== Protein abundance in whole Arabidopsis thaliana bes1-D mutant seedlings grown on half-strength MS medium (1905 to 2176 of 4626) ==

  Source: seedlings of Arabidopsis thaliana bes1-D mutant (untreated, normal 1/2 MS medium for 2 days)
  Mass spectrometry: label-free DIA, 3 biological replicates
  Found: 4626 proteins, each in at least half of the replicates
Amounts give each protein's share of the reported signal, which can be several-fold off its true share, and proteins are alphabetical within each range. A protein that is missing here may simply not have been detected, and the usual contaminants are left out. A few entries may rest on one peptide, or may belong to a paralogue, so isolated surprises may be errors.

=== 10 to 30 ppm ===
{"gene name": "ABC1K1", "accession": "Q8RWG1", "protein": "Protein ACTIVITY OF BC1 COMPLEX KINASE 1, chloroplastic"}
{"gene name": "ABC1K3", "accession": "Q9MA15", "protein": "Protein ACTIVITY OF BC1 COMPLEX KINASE 3, chloroplastic"}
{"gene name": "ABC1K8", "accession": "Q93Y08", "protein": "Protein ACTIVITY OF BC1 COMPLEX KINASE 8, chloroplastic"}
{"gene name": "ABCF1", "accession": "Q9FJH6", "protein": "ABC transporter F family member 1"}
{"gene name": "ABCF4", "accession": "Q9M1H3", "protein": "ABC transporter F family member 4"}
{"gene name": "ABCG12", "accession": "Q9C8K2", "protein": "ABC transporter G family member 12"}
{"gene name": "ABCI20", "accession": "Q9LZ98", "protein": "ABC transporter I family member 20"}
{"gene name": "ACA8", "accession": "Q9LF79", "protein": "Calcium-transporting ATPase 8, plasma membrane-type"}
{"gene name": "AFP1", "accession": "Q9LQ98", "protein": "Ninja-family protein AFP1"}
{"gene name": "AGD6", "accession": "Q9M354", "protein": "Probable ADP-ribosylation factor GTPase-activating protein AGD6"}
{"gene name": "AHK3", "accession": "Q9C5U1", "protein": "Histidine kinase 3"}
{"gene name": "AIG2LC", "accession": "A2RVS4", "protein": "AIG2-like protein C"}
{"gene name": "AIG2LD", "accession": "A8MRP2", "protein": "AIG2-like protein D"}
{"gene name": "AKR2A", "accession": "Q9SAR5", "protein": "Ankyrin repeat domain-containing protein 2A"}
{"gene name": "AL4", "accession": "O81488", "protein": "PHD finger protein ALFIN-LIKE 4"}
{"gene name": "AMPD", "accession": "O80452", "protein": "AMP deaminase"}
{"gene name": "ANN4", "accession": "Q9ZVJ6", "protein": "Annexin D4"}
{"gene name": "APF2", "accession": "Q9LNJ3", "protein": "Aspartyl protease family protein 2"}
{"gene name": "APG", "accession": "Q9LU14", "protein": "GDSL esterase/lipase APG"}
{"gene name": "APXT", "accession": "Q42593", "protein": "L-ascorbate peroxidase T, chloroplastic"}
{"gene name": "At1g07360", "accession": "Q9LNV5", "protein": "Zinc finger CCCH domain-containing protein 4"}
{"gene name": "At1g14650", "accession": "Q8RXF1", "protein": "Probable splicing factor 3A subunit 1"}
{"gene name": "AT1G20225.1", "accession": "AT1G20225.1", "protein": ""}
{"gene name": "At1g23750", "accession": "AT1G23750", "protein": "F5O8.30 protein"}
{"gene name": "At1g28350", "accession": "F4HWL4", "protein": "Tyrosine--tRNA ligase 2, cytoplasmic"}
{"gene name": "At1g33170", "accession": "Q9C884", "protein": "Probable methyltransferase PMT18"}
{"gene name": "At1g41830", "accession": "AT1G41830", "protein": "AT1G41830 protein"}
{"gene name": "At1g43560", "accession": "Q8L7S9", "protein": "Thioredoxin Y2, chloroplastic"}
{"gene name": "At1g44835", "accession": "AT1G44835", "protein": "YbaK/aminoacyl-tRNA synthetase-associated domain-containing protein"}
{"gene name": "At1g51650", "accession": "Q96253", "protein": "ATP synthase subunit epsilon, mitochondrial"}
{"gene name": "At1g60000", "accession": "AT1G60000", "protein": "AT1G60000 protein"}
{"gene name": "At1g60420", "accession": "O80763", "protein": "Probable nucleoredoxin 1"}
{"gene name": "At1g62640", "accession": "P49243", "protein": "Beta-ketoacyl-[acyl-carrier-protein] synthase III, chloroplastic"}
{"gene name": "At1g63310", "accession": "AT1G63310", "protein": "Uncharacterized protein At1g63310"}
{"gene name": "At1g65230", "accession": "AT1G65230", "protein": "Transmembrane protein, putative (DUF2358)"}
{"gene name": "At1g73180", "accession": "AT1G73180", "protein": "Eukaryotic translation initiation factor 2A"}
{"gene name": "At1g73620", "accession": "AT1G73620", "protein": "Pathogenesis-related thaumatin superfamily protein"}
{"gene name": "At1g75680", "accession": "Q8LCP6", "protein": "Endoglucanase 10"}
{"gene name": "At1g78150", "accession": "AT1G78150", "protein": "(thale cress) hypothetical protein"}
{"gene name": "At1g78820", "accession": "Q9ZVA1", "protein": "EP1-like glycoprotein 1"}
{"gene name": "At2g21590", "accession": "Q9SIK1", "protein": "Probable glucose-1-phosphate adenylyltransferase large subunit, chloroplastic"}
{"gene name": "At2g21620", "accession": "AT2G21620", "protein": "(thale cress) hypothetical protein"}
{"gene name": "At2g23930", "accession": "O82221", "protein": "Probable small nuclear ribonucleoprotein G"}
{"gene name": "At2g25355", "accession": "AT2G25355", "protein": "Ribosomal RNA-processing protein 40"}
{"gene name": "At2g25800", "accession": "AT2G25800", "protein": "(thale cress) hypothetical protein"}
{"gene name": "At2g25830", "accession": "O82314", "protein": "Probable transcriptional regulatory protein At2g25830"}
{"gene name": "At2g25970", "accession": "AT2G25970", "protein": "K Homology domain-containing protein"}
{"gene name": "At2g26340", "accession": "AT2G26340", "protein": "Expressed protein"}
{"gene name": "At2g30170", "accession": "O64730", "protein": "Probable protein phosphatase 2C 26"}
{"gene name": "At2g33255", "accession": "Q8RYE9", "protein": "Haloacid dehalogenase-like hydrolase domain-containing protein At2g33255"}
{"gene name": "At2g36835", "accession": "AT2G36835", "protein": "(thale cress) hypothetical protein"}
{"gene name": "At2g38710", "accession": "Q9ZVJ2", "protein": "Uncharacterized protein At2g38710"}
{"gene name": "At2g47640", "accession": "AT2G47640", "protein": "Small nuclear ribonucleoprotein Sm D2"}
{"gene name": "At3g02420", "accession": "AT3G02420", "protein": "AT3g02420/F16B3_5"}
{"gene name": "At3g03270", "accession": "AT3G03270", "protein": "(thale cress) hypothetical protein"}
{"gene name": "At3g04650", "accession": "AT3G04650", "protein": "AT3g04650/F7O18_13"}
{"gene name": "AT3G07480.1", "accession": "AT3G07480.1", "protein": ""}
{"gene name": "At3g15090", "accession": "AT3G15090", "protein": "AT3g15090/K15M2_24"}
{"gene name": "At3g18410", "accession": "Q94C12", "protein": "NADH dehydrogenase [ubiquinone] 1 beta subcomplex subunit 10-B"}
{"gene name": "At3g18580", "accession": "AT3G18580", "protein": "(thale cress) hypothetical protein"}
{"gene name": "At3g21600", "accession": "AT3G21600", "protein": "Senescence/dehydration-associated protein-like protein"}
{"gene name": "AT3G23700.1", "accession": "AT3G23700.1", "protein": ""}
{"gene name": "At3g28760", "accession": "AT3G28760", "protein": "3-dehydroquinate synthase"}
{"gene name": "AT3G45180.1", "accession": "AT3G45180.1", "protein": ""}
{"gene name": "At3g59020", "accession": "F4J738", "protein": "Importin beta-like SAD2 homolog"}
{"gene name": "At3g60450", "accession": "AT3G60450", "protein": "Phosphoglycerate mutase family protein"}
{"gene name": "AT3G61540.1", "accession": "AT3G61540.1", "protein": ""}
{"gene name": "At3g61870", "accession": "AT3G61870", "protein": "Plant/protein"}
{"gene name": "At3g62310", "accession": "Q9LZQ9", "protein": "Probable pre-mRNA-splicing factor ATP-dependent RNA helicase DEAH2"}
{"gene name": "At4g12790", "accession": "AT4G12790", "protein": "GPN-loop GTPase 3"}
{"gene name": "At4g17560", "accession": "Q8W463", "protein": "Large ribosomal subunit protein bL19cz"}
{"gene name": "At4g24920", "accession": "AT4G24920", "protein": "SecE/sec61-gamma protein transport protein"}
{"gene name": "At4g29690", "accession": "AT4G29690", "protein": "At4g29690"}
{"gene name": "At4g34215", "accession": "Q8L9J9", "protein": "Probable carbohydrate esterase At4g34215"}
{"gene name": "At4g34290", "accession": "AT4G34290", "protein": "(thale cress) hypothetical protein"}
{"gene name": "At4g37190", "accession": "AT4G37190", "protein": "Protein misato homolog 1"}
{"gene name": "At4g39280", "accession": "Q9T034", "protein": "Phenylalanine--tRNA ligase alpha subunit, cytoplasmic"}
{"gene name": "At5g04600", "accession": "AT5G04600", "protein": "(thale cress) hypothetical protein"}
{"gene name": "At5g10290", "accession": "C0LGT1", "protein": "Probable LRR receptor-like serine/threonine-protein kinase At5g10290"}
{"gene name": "At5g10830", "accession": "AT5G10830", "protein": "(thale cress) hypothetical protein"}
{"gene name": "At5g11680", "accession": "AT5G11680", "protein": "Classical AGP protein"}
{"gene name": "At5g13560", "accession": "AT5G13560", "protein": "At5g13560"}
{"gene name": "At5g15910", "accession": "AT5G15910", "protein": "NAD(P)-binding Rossmann-fold superfamily protein"}
{"gene name": "AT5G19290.1", "accession": "AT5G19290.1", "protein": ""}
{"gene name": "At5g21105", "accession": "AT5G21105", "protein": "L-ascorbate oxidase"}
{"gene name": "At5g23400", "accession": "AT5G23400", "protein": "(thale cress) hypothetical protein"}
{"gene name": "At5g23830", "accession": "AT5G23830", "protein": "MD-2-related lipid-recognition domain-containing protein"}
{"gene name": "At5g27450", "accession": "P46086", "protein": "Mevalonate kinase"}
{"gene name": "At5g35970", "accession": "AT5G35970", "protein": "AT5G35970 protein"}
{"gene name": "At5g39080", "accession": "AT5G39080", "protein": "Uncharacterized protein"}
{"gene name": "At5g42720", "accession": "AT5G42720", "protein": "Beta-1,3-glucanase-like protein"}
{"gene name": "At5g52190", "accession": "AT5G52190", "protein": "At5g52190"}
{"gene name": "At5g52410", "accession": "AT5G52410", "protein": "Oxidoreductase/transition metal ion-binding protein"}
{"gene name": "At5g57330", "accession": "AT5G57330", "protein": "glucose-6-phosphate 1-epimerase"}
{"gene name": "At5g61240", "accession": "AT5G61240", "protein": "Cf-5 disease resistance protein-like"}
{"gene name": "At5g62930", "accession": "Q9FM04", "protein": "GDSL esterase/lipase At5g62930"}
{"gene name": "At5g64250", "accession": "AT5G64250", "protein": "Uncharacterized protein"}
{"gene name": "ATAB2", "accession": "Q9SFB3", "protein": "Protein TAB2 homolog, chloroplastic"}
{"gene name": "ATP4", "accession": "Q04613", "protein": "ATP synthase protein MI25"}
{"gene name": "ATX1", "accession": "Q94BT9", "protein": "Copper transport protein ATX1"}
{"gene name": "BXL6", "accession": "Q9LXA8", "protein": "Probable beta-D-xylosidase 6"}
{"gene name": "CATHB3", "accession": "Q94K85", "protein": "Cathepsin B-like protease 3"}
{"gene name": "CBSDUF1", "accession": "Q67XQ0", "protein": "DUF21 domain-containing protein At4g14240"}
{"gene name": "CDKA-1", "accession": "P24100", "protein": "Cyclin-dependent kinase A-1"}
{"gene name": "CDKC-1", "accession": "Q9LFT8", "protein": "Cyclin-dependent kinase C-1"}
{"gene name": "CEP12", "accession": "P0DN99", "protein": "Precursor of CEP12"}
{"gene name": "CER2", "accession": "Q39048", "protein": "Protein ECERIFERUM 2"}
{"gene name": "CER26", "accession": "Q9SVM9", "protein": "Protein ECERIFERUM 26"}
{"gene name": "CHI-B", "accession": "P19171", "protein": "Basic endochitinase B"}
{"gene name": "CHR4", "accession": "F4KBP5", "protein": "Protein CHROMATIN REMODELING 4"}
{"gene name": "CLC-A", "accession": "P92941", "protein": "Chloride channel protein CLC-a"}
{"gene name": "CLPR2", "accession": "Q9XJ36", "protein": "ATP-dependent Clp protease proteolytic subunit-related protein 2, chloroplastic"}
{"gene name": "COAD", "accession": "Q9ZPV8", "protein": "Phosphopantetheine adenylyltransferase"}
{"gene name": "COG0212", "accession": "Q9SRE0", "protein": "5-formyltetrahydrofolate cyclo-ligase-like protein COG0212"}
{"gene name": "COV1", "accession": "F4IUE7", "protein": "Protein CONTINUOUS VASCULAR RING 1"}
{"gene name": "CPA", "accession": "Q8VYF5", "protein": "N-carbamoylputrescine amidase"}
{"gene name": "CRT2", "accession": "Q38858", "protein": "Calreticulin-2"}
{"gene name": "CRWN1", "accession": "F4HRT5", "protein": "Protein CROWDED NUCLEI 1"}
{"gene name": "CSN7", "accession": "Q94JU3", "protein": "COP9 signalosome complex subunit 7"}
{"gene name": "CSP3", "accession": "Q94C69", "protein": "Cold shock domain-containing protein 3"}
{"gene name": "CTPA2", "accession": "O23614", "protein": "Carboxyl-terminal-processing peptidase 2, chloroplastic"}
{"gene name": "CuAOalpha3", "accession": "F4IAX1", "protein": "Amine oxidase [copper-containing] alpha 3, peroxisomal"}
{"gene name": "CUL2", "accession": "Q9SRZ0", "protein": "Cullin-2"}
{"gene name": "CYCLASE2", "accession": "Q94JT5", "protein": "Cyclase-like protein 2"}
{"gene name": "CYP28", "accession": "O65220", "protein": "Peptidyl-prolyl cis-trans isomerase CYP28, chloroplastic"}
{"gene name": "D14", "accession": "Q9SQR3", "protein": "Strigolactone esterase D14"}
{"gene name": "DHDPS1", "accession": "Q9LZX6", "protein": "4-hydroxy-tetrahydrodipicolinate synthase 1, chloroplastic"}
{"gene name": "DJ1F", "accession": "Q9M1G8", "protein": "DJ-1 protein homolog F"}
{"gene name": "DLD", "accession": "Q94AX4", "protein": "D-lactate dehydrogenase [cytochrome], mitochondrial"}
{"gene name": "DRG1", "accession": "Q9LQK0", "protein": "Developmentally-regulated G-protein 1"}
{"gene name": "DRP3B", "accession": "Q8LFT2", "protein": "Dynamin-related protein 3B"}
{"gene name": "DSP4", "accession": "Q9FEB5", "protein": "Phosphoglucan phosphatase DSP4, chloroplastic"}
{"gene name": "EARLI1", "accession": "Q39176", "protein": "Lipid transfer protein EARLI 1"}
{"gene name": "ECA1", "accession": "P92939", "protein": "Calcium-transporting ATPase 1, endoplasmic reticulum-type"}
{"gene name": "ECR1", "accession": "O65041", "protein": "NEDD8-activating enzyme E1 catalytic subunit"}
{"gene name": "EIF4B2", "accession": "Q9SAD7", "protein": "Eukaryotic translation initiation factor 4B2"}
{"gene name": "EMB1796", "accession": "Q9M3A8", "protein": "Pentatricopeptide repeat-containing protein At3g49240, mitochondrial"}
{"gene name": "EMB2369", "accession": "Q9XEA0", "protein": "Leucine--tRNA ligase, chloroplastic/mitochondrial"}
{"gene name": "EMB2768", "accession": "Q9M876", "protein": "Tyrosine--tRNA ligase, chloroplastic/mitochondrial"}
{"gene name": "ENODL15", "accession": "Q9SZ51", "protein": "Early nodulin-like protein 15"}
{"gene name": "ERD3", "accession": "Q94II3", "protein": "Probable methyltransferase PMT21"}
{"gene name": "FAAH", "accession": "Q7XJJ7", "protein": "Fatty acid amide hydrolase"}
{"gene name": "FAHD1", "accession": "Q93ZE5", "protein": "Oxaloacetate tautomerase FAHD1, mitochondrial"}
{"gene name": "FAR5", "accession": "Q0WRB0", "protein": "Probable fatty acyl-CoA reductase 5"}
{"gene name": "FC1", "accession": "P42043", "protein": "Ferrochelatase-1, chloroplastic/mitochondrial"}
{"gene name": "FDC1", "accession": "O23344", "protein": "Ferredoxin C 1, chloroplastic"}
{"gene name": "FHY1", "accession": "Q84VZ1", "protein": "Flavin mononucleotide hydrolase 1, chloroplatic"}
{"gene name": "FIM5", "accession": "Q9FKI0", "protein": "Fimbrin-5"}
{"gene name": "FIP1", "accession": "Q9SE96", "protein": "GEM-like protein 1"}
{"gene name": "FLS1", "accession": "Q96330", "protein": "Flavonol synthase/flavanone 3-hydroxylase"}
{"gene name": "FOLD4", "accession": "O65271", "protein": "Bifunctional protein FolD 4, chloroplastic"}
{"gene name": "FPGS1", "accession": "F4K2A1", "protein": "Folylpolyglutamate synthase"}
{"gene name": "FTIP4", "accession": "Q9C8H3", "protein": "FT-interacting protein 4"}
{"gene name": "FTSH11", "accession": "Q9FGM0", "protein": "ATP-dependent zinc metalloprotease FTSH 11, chloroplastic/mitochondrial"}
{"gene name": "GAMMACA2", "accession": "Q9C6B3", "protein": "Gamma carbonic anhydrase 2, mitochondrial"}
{"gene name": "GDI2", "accession": "O24653", "protein": "Guanosine nucleotide diphosphate dissociation inhibitor 2"}
{"gene name": "GDPDL3", "accession": "Q9SZ11", "protein": "Glycerophosphodiester phosphodiesterase GDPDL3"}
{"gene name": "GEM", "accession": "Q8S8F8", "protein": "GLABRA2 expression modulator"}
{"gene name": "GLP10", "accession": "Q9M263", "protein": "Germin-like protein subfamily 2 member 4"}
{"gene name": "GLPK", "accession": "Q9M8L4", "protein": "Glycerol kinase"}
{"gene name": "GLUTRBP", "accession": "Q9LU39", "protein": "Glutamyl-tRNA reductase-binding protein, chloroplastic"}
{"gene name": "GPAT4", "accession": "Q9LMM0", "protein": "Glycerol-3-phosphate 2-O-acyltransferase 4"}
{"gene name": "GPP1", "accession": "F4JTE7", "protein": "(DL)-glycerol-3-phosphatase 1, mitochondrial"}
{"gene name": "GSTU16", "accession": "Q9XIF8", "protein": "Glutathione S-transferase U16"}
{"gene name": "GSTU17", "accession": "Q9FUS8", "protein": "Glutathione S-transferase U17"}
{"gene name": "HDT3", "accession": "Q9LZR5", "protein": "Histone deacetylase HDT3"}
{"gene name": "HEL", "accession": "P43082", "protein": "Hevein-like preproprotein"}
{"gene name": "HEXO3", "accession": "Q8L7S6", "protein": "Beta-hexosaminidase 3"}
{"gene name": "HISN3", "accession": "O82782", "protein": "1-(5-phosphoribosyl)-5-[(5-phosphoribosylamino)methylideneamino] imidazole-4-carboxamide isomerase HISN3, chloroplastic"}
{"gene name": "HP30-1", "accession": "Q9SCK3", "protein": "Chloroplastic import inner membrane translocase subunit HP30-1"}
{"gene name": "HSP90-1", "accession": "P27323", "protein": "Heat shock protein 90-1"}
{"gene name": "HTH", "accession": "Q9S746", "protein": "Protein HOTHEAD"}
{"gene name": "IF3-2", "accession": "O82234", "protein": "Translation initiation factor IF3-2, chloroplastic"}
{"gene name": "ILA", "accession": "F4I893", "protein": "Protein ILITYHIA"}
{"gene name": "IMPA6", "accession": "Q9FWY7", "protein": "Importin subunit alpha-6"}
{"gene name": "ISS1", "accession": "Q9C969", "protein": "Aromatic aminotransferase ISS1"}
{"gene name": "IVD", "accession": "Q9SWG0", "protein": "Isovaleryl-CoA dehydrogenase, mitochondrial"}
{"gene name": "JAL20", "accession": "O80998", "protein": "Jacalin-related lectin 20"}
{"gene name": "KINB2", "accession": "Q9SCY5", "protein": "SNF1-related protein kinase regulatory subunit beta-2"}
{"gene name": "KING1", "accession": "Q8LBB2", "protein": "SNF1-related protein kinase regulatory subunit gamma-1"}
{"gene name": "KLCR1", "accession": "O81629", "protein": "Protein KINESIN LIGHT CHAIN-RELATED 1"}
{"gene name": "LACS1", "accession": "O22898", "protein": "Long chain acyl-CoA synthetase 1"}
{"gene name": "LCY1", "accession": "Q38933", "protein": "Lycopene beta cyclase, chloroplastic"}
{"gene name": "LEA14", "accession": "O03983", "protein": "Probable desiccation-related protein LEA14"}
{"gene name": "LPA1", "accession": "Q9SRY4", "protein": "Protein LOW PSII ACCUMULATION 1, chloroplastic"}
{"gene name": "LRX3", "accession": "Q9T0K5", "protein": "Leucine-rich repeat extensin-like protein 3"}
{"gene name": "MGD1", "accession": "O81770", "protein": "Monogalactosyldiacylglycerol synthase 1, chloroplastic"}
{"gene name": "MRF1", "accession": "Q94BR1", "protein": "MA3 DOMAIN-CONTAINING TRANSLATION REGULATORY FACTOR 1"}
{"gene name": "MRF3", "accession": "Q8W4Q4", "protein": "MA3 DOMAIN-CONTAINING TRANSLATION REGULATORY FACTOR 3"}
{"gene name": "MRS2-11", "accession": "Q058N4", "protein": "Magnesium transporter MRS2-11, chloroplastic"}
{"gene name": "MSRB2", "accession": "Q9C5C8", "protein": "Peptide methionine sulfoxide reductase B2, chloroplastic"}
{"gene name": "MSRB6", "accession": "Q8GWF4", "protein": "Peptide methionine sulfoxide reductase B6"}
{"gene name": "ndhK", "accession": "P56756", "protein": "NAD(P)H-quinone oxidoreductase subunit K, chloroplastic"}
{"gene name": "NIFS1", "accession": "O49543", "protein": "Cysteine desulfurase, mitochondrial"}
{"gene name": "NIFU3", "accession": "Q84RQ7", "protein": "NifU-like protein 3, chloroplastic"}
{"gene name": "NIFU4", "accession": "Q9LIG6", "protein": "NifU-like protein 4, mitochondrial"}
{"gene name": "NOP5-1", "accession": "O04658", "protein": "Probable nucleolar protein 5-1"}
{"gene name": "NRPB10", "accession": "Q8LFJ6", "protein": "DNA-directed RNA polymerases II, IV and V subunit 10"}
{"gene name": "OST1B", "accession": "Q9ZUA0", "protein": "Dolichyl-diphosphooligosaccharide--protein glycosyltransferase subunit 1B"}
{"gene name": "OST3B", "accession": "Q9SYB5", "protein": "Probable dolichyl-diphosphooligosaccharide--protein glycosyltransferase subunit 3B"}
{"gene name": "OVA4", "accession": "Q8RXE9", "protein": "Tryptophan--tRNA ligase, chloroplastic/mitochondrial"}
{"gene name": "OVA9", "accession": "Q8W4F3", "protein": "Glutamine--tRNA ligase, cytoplasmic"}
{"gene name": "PAE11", "accession": "Q9FH82", "protein": "Pectin acetylesterase 11"}
{"gene name": "PAE12", "accession": "Q9SFF6", "protein": "Pectin acetylesterase 12"}
{"gene name": "PANK2", "accession": "Q8L5Y9", "protein": "Pantothenate kinase 2"}
{"gene name": "PAS2", "accession": "Q8VZB2", "protein": "Very-long-chain (3R)-3-hydroxyacyl-CoA dehydratase PASTICCINO 2"}
{"gene name": "PBB1", "accession": "O23710", "protein": "Proteasome subunit beta type-7-A"}
{"gene name": "PDIL1-3", "accession": "Q8VX13", "protein": "Protein disulfide isomerase-like 1-3"}
{"gene name": "PDIL1-6", "accession": "Q66GQ3", "protein": "Protein disulfide isomerase-like 1-6"}
{"gene name": "PDIL5-2", "accession": "Q94F09", "protein": "Protein disulfide-isomerase 5-2"}
{"gene name": "PER31", "accession": "Q9LHA7", "protein": "Peroxidase 31"}
{"gene name": "PGDH3", "accession": "Q9LT69", "protein": "D-3-phosphoglycerate dehydrogenase 3, chloroplastic"}
{"gene name": "PHB2", "accession": "Q9ZNT7", "protein": "Prohibitin-2, mitochondrial"}
{"gene name": "PHOT2", "accession": "P93025", "protein": "Phototropin-2"}
{"gene name": "PHT4;4", "accession": "Q8GX78", "protein": "Ascorbate transporter, chloroplastic"}
{"gene name": "PIRL9", "accession": "Q8VYG9", "protein": "Plant intracellular Ras-group-related LRR protein 9"}
{"gene name": "PKP3", "accession": "Q93Z53", "protein": "Plastidial pyruvate kinase 3, chloroplastic"}
{"gene name": "PMAT1", "accession": "Q940Z5", "protein": "Phenolic glucoside malonyltransferase 1"}
{"gene name": "PMD2", "accession": "Q9SHJ6", "protein": "Peroxisomal and mitochondrial division factor 2"}
{"gene name": "PP2AA2", "accession": "Q38950", "protein": "Serine/threonine-protein phosphatase 2A 65 kDa regulatory subunit A beta isoform"}
{"gene name": "PPOX2", "accession": "Q8S9J1", "protein": "Protoporphyrinogen oxidase 2, chloroplastic/mitochondrial"}
{"gene name": "PRP8A", "accession": "Q9SSD2", "protein": "Pre-mRNA-processing-splicing factor 8A"}
{"gene name": "PSAT2", "accession": "Q9SHP0", "protein": "Phosphoserine aminotransferase 2, chloroplastic"}
{"gene name": "PTAC12", "accession": "F4IHY7", "protein": "Protein PLASTID TRANSCRIPTIONALLY ACTIVE 12, chloroplastic"}
{"gene name": "PTAC14", "accession": "Q84JF5", "protein": "Protein PLASTID TRANSCRIPTIONALLY ACTIVE 14"}
{"gene name": "PURA1", "accession": "Q9SKZ1", "protein": "Transcription factor Pur-alpha 1"}
{"gene name": "PYD2", "accession": "Q9FMP3", "protein": "Dihydropyrimidinase"}
{"gene name": "PYR4", "accession": "O04904", "protein": "Dihydroorotase, mitochondrial"}
{"gene name": "RAD52-1", "accession": "Q9FVV7", "protein": "DNA repair RAD52-like protein 1, mitochondrial"}
{"gene name": "RD21C", "accession": "Q9LT78", "protein": "Probable cysteine protease RD21C"}
{"gene name": "RH14", "accession": "Q8H136", "protein": "DEAD-box ATP-dependent RNA helicase 14"}
{"gene name": "RPL17", "accession": "Q9M385", "protein": "Large ribosomal subunit protein bL17c"}
{"gene name": "rpl20", "accession": "P56794", "protein": "Large ribosomal subunit protein bL20c"}
{"gene name": "RPL28A", "accession": "O82204", "protein": "Large ribosomal subunit protein eL28z"}
{"gene name": "RPL30B", "accession": "Q8VZ19", "protein": "Large ribosomal subunit protein eL30y"}
{"gene name": "RPL36A", "accession": "O80929", "protein": "Large ribosomal subunit protein eL36z"}
{"gene name": "RPS13", "accession": "P42732", "protein": "Small ribosomal subunit protein uS13c"}
{"gene name": "RPS31", "accession": "O80439", "protein": "Small ribosomal subunit protein bTHXc"}
{"gene name": "RPS7", "accession": "P92557", "protein": "Small ribosomal subunit protein uS7m"}
{"gene name": "RPT2", "accession": "Q682S0", "protein": "Root phototropism protein 2"}
{"gene name": "SBE2.1", "accession": "O23647", "protein": "1,4-alpha-glucan-branching enzyme 2-1, chloroplastic/amyloplastic"}
{"gene name": "SCAMP3", "accession": "Q9M5P2", "protein": "Secretory carrier-associated membrane protein 3"}
{"gene name": "SEC24A", "accession": "Q9SFU0", "protein": "Protein transport protein SEC24 A"}
{"gene name": "SECE1", "accession": "O23342", "protein": "Preprotein translocase subunit SECE1"}
{"gene name": "SKP1A", "accession": "Q39255", "protein": "SKP1-like protein 1A"}
{"gene name": "SNX2A", "accession": "Q8L5Z7", "protein": "Sorting nexin 2A"}
{"gene name": "SQD2", "accession": "Q8S4F6", "protein": "Sulfoquinovosyl transferase SQD2"}
{"gene name": "SRK2B", "accession": "Q9C958", "protein": "Serine/threonine-protein kinase SRK2B"}
{"gene name": "SRP-54C", "accession": "P49967", "protein": "Signal recognition particle subunit SRP54 3"}
{"gene name": "STR16", "accession": "Q39129", "protein": "Thiosulfate sulfurtransferase 16, chloroplastic"}
{"gene name": "TGD2", "accession": "Q9LTR2", "protein": "Protein TRIGALACTOSYLDIACYLGLYCEROL 2, chloroplastic"}
{"gene name": "TH1", "accession": "Q5M731", "protein": "Thiamine biosynthetic bifunctional enzyme TH1, chloroplastic"}
{"gene name": "TIC56", "accession": "Q7Y1W1", "protein": "Protein TIC 56, chloroplastic"}
{"gene name": "TIF4A-2", "accession": "P41377", "protein": "Eukaryotic initiation factor 4A-2"}
{"gene name": "TMN1", "accession": "Q940G0", "protein": "Transmembrane 9 superfamily member 1"}
{"gene name": "TMN9", "accession": "Q9C5N2", "protein": "Transmembrane 9 superfamily member 9"}
{"gene name": "TPLATE", "accession": "F4J8D3", "protein": "Protein TPLATE"}
{"gene name": "TSB1", "accession": "P14671", "protein": "Tryptophan synthase beta chain 1, chloroplastic"}
{"gene name": "TUBA1", "accession": "P11139", "protein": "Tubulin alpha-1 chain"}
{"gene name": "TUBB6", "accession": "P29514", "protein": "Tubulin beta-6 chain"}
{"gene name": "UBC7", "accession": "Q42540", "protein": "Ubiquitin-conjugating enzyme E2 7"}
{"gene name": "UGT76B1", "accession": "Q9C768", "protein": "UDP-glycosyltransferase 76B1"}
{"gene name": "UGT79B2", "accession": "Q9T080", "protein": "UDP-glycosyltransferase 79B2"}
{"gene name": "UPL1", "accession": "Q8GY23", "protein": "E3 ubiquitin-protein ligase UPL1"}
{"gene name": "UROS", "accession": "O48721", "protein": "Uroporphyrinogen-III synthase, chloroplastic"}
{"gene name": "USP", "accession": "Q9C5I1", "protein": "UDP-sugar pyrophosphorylase"}
{"gene name": "UXS1", "accession": "Q8VZC0", "protein": "UDP-glucuronic acid decarboxylase 1"}
{"gene name": "VHA-G1", "accession": "O82628", "protein": "V-type proton ATPase subunit G1"}
{"gene name": "VHA-H", "accession": "Q9LX65", "protein": "V-type proton ATPase subunit H"}
{"gene name": "VSR7", "accession": "Q8L7E3", "protein": "Vacuolar-sorting receptor 7"}
{"gene name": "VTI11", "accession": "Q9SEL6", "protein": "Vesicle transport v-SNARE 11"}
{"gene name": "Y3IP1", "accession": "Q9LU01", "protein": "Ycf3-interacting protein 1, chloroplastic"}